Caenorhabditis elegans Galectin (lec-6)

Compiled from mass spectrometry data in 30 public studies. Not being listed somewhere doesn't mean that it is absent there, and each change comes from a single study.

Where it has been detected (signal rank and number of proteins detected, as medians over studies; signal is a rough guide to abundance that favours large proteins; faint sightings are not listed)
whole worm | #80 of 1400 (1 study)
whole organism | #190 of 4500 (5 studies, 13 to 260)
dauer larva | #180 of 3100 (1 study)
gonad | #170 of 2500 (1 study)
larva | #200 of 3300 (1 study)
adult worm | #180 of 2100 (1 study)
intestine | #210 of 2100 (1 study)
L4 larva | #200 of 1700 (1 study)
whole body | #350 of 4700 (7 studies, 55 to 930)
germline | #170 of 720 (1 study)
whole animal | #500 of 4700 (4 studies, 430 to 1200)
young adult | #670 of 3000 (4 studies, 260 to 1200)

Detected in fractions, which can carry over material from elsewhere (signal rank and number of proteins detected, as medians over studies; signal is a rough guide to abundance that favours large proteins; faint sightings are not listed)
whole animal, insoluble fraction | #170 of 3900 (1 study)
whole animal, polysomes | #240 of 2900 (1 study)
whole-animal lysate, soluble fraction | #600 of 4000 (1 study)

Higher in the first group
adult day 5 vs adult day 1 [single whole adult Caenorhabditis elegans worms]: 3.5× (n=11)
added Sip1 vs no added chaperone [insoluble fraction of lysate from non-synchronized hsp-17 deletion Caenorhabditis elegans heated at 37 °C]: 4.1× (n=4)
daf-2(e1370) vs wild type, both at day 15 of adulthood [whole adult C. elegans worms]: 1.9× (n=4)
Pseudomonas aeruginosa PA14 infection vs E. coli OP50 in wild-type worms [whole adult Caenorhabditis elegans wild-type N2 worms]: 4.8× (n=5)
Pseudomonas aeruginosa PA14 infection vs E. coli OP50 in npr-8 mutant worms [whole adult Caenorhabditis elegans npr-8 mutant worms]: 3× (n=5)
cisplatin (300 ug/ml, 6 h) vs untreated [1-day-old adult Caenorhabditis elegans wild-type worms]: 1.4× (n=4)

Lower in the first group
adult day 10 vs adult day 5 [single whole adult Caenorhabditis elegans worms]: 3.4× (n=10)
day 15 vs day 1 of adulthood, wild type [whole adult C. elegans worms]: 1.7× (n=4)
tif-1A RNAi vs control RNAi at adult day 12 [whole adult Caenorhabditis elegans worms fed E. coli HT115]: 1.7× (n=5)
200 µg/mL silica nanoparticles vs water mock control [whole 4-day-old adult Caenorhabditis elegans EG1285 unc-47p::GFP GABAergic reporter worms]: 3× (n=6)
metformin (100 mM) vs untreated, in wild-type worms [whole wild-type Caenorhabditis elegans worms grown on E. coli]: 1.5× (n=3)

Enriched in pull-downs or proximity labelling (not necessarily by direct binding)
TurboID::PRG-1 pull-down vs TurboID::PIE-1 3'UTR control [TurboID proximity-labelling pull-downs from adult Caenorhabditis elegans]: 2.4× (n=3)
ENDU-2::EGFP pull-down vs control pull-down [anti-GFP immunoprecipitates from Caenorhabditis elegans animals]: quantified only in ENDU-2 IP (n=2)

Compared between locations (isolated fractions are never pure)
gonad vs intestine, tissue pooled from five worms [Caenorhabditis elegans]: 1.8× lower (n=4)